# Human MDA-MB-468 breast cancer cells 4 hours after replacing methionine with homocysteine in the medium

Methionine-dependent cancer cells such as MDA-MB-468 stop growing when their medium supplies homocysteine instead of methionine. Homocysteine must be converted back to methionine before it can be used to make S-adenosylmethionine (SAM), the main cellular methyl donor. These cells spent 4 hours in homocysteine medium and are compared with cells in methionine medium.

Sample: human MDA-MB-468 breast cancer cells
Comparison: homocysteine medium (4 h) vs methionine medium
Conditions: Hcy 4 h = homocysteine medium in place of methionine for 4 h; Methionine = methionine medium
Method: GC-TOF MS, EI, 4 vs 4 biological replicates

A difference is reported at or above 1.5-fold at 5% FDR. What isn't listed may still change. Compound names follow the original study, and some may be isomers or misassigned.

Of 134 compounds compared, 1 was higher and 4 lower in “Hcy 4 h” than in “Methionine”.

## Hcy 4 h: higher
UDP-glucuronic acid [1.7×]

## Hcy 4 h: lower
Adenine [3.6×]
Homoserine [3.5×]
5'-Methylthioadenosine [3.1×]
Sorbitol [2.1×]

Adenine, homoserine and 5'-methylthioadenosine fall three- to four-fold; the falls in adenine and 5'-methylthioadenosine fit lower SAM-dependent polyamine synthesis. UDP-glucuronic acid is modestly higher.